Title: Bos taurus Programmed cell death protein 5 (PDCD5) [Q2HJH9]

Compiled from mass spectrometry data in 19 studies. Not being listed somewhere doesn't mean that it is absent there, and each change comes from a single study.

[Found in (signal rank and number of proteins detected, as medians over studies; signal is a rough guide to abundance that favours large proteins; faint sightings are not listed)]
testis; no. 500 of 4400 (1 study)
soft palate epithelial cells (Bos taurus with Foot-and-mouth disease virus); no. 410 of 2400 (1 study)
oocytes; no. 290 of 700 (2 studies, 260 to 330)
myoblasts; no. 980 of 4800 (1 study)
4-6 cell embryo; no. 580 of 1600 (1 study)
embryo; no. 590 of 1700 (1 study)
rumen wall; no. 370 of 560 (1 study)
vitreous humor; no. 540 of 1200 (1 study)
8-12 cell embryo; no. 660 of 1600 (1 study)
cerebral cortex; no. 640 of 1200 (1 study)
corpus luteum; no. 830 of 1700 (1 study)
rumen epithelium; no. 1100 of 3000 (1 study)
MDBK cells (Bos taurus with Caprine alphaherpesvirus 1); no. 1200 of 3100 (1 study)
MDBK cells; no. 1200 of 3100 (1 study)
anterior pituitary; no. 1600 of 3800 (1 study)
arcuate nucleus; no. 1900 of 4300 (1 study)
blastocyst; no. 1500 of 2300 (1 study)
granulosa cells; no. 2400 of 4100 (1 study)
kidney; no. 2900 of 5200 (1 study)

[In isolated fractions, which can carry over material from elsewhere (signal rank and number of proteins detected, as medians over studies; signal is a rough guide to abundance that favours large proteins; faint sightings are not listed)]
lens cortex, soluble fraction; no. 200 of 710 (1 study)

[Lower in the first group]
conventional differentiation medium vs undifferentiated myoblasts in myoblast medium — primary bovine myoblast lines derived from skeletal muscle and expanded in culture — 2.5x (n=2)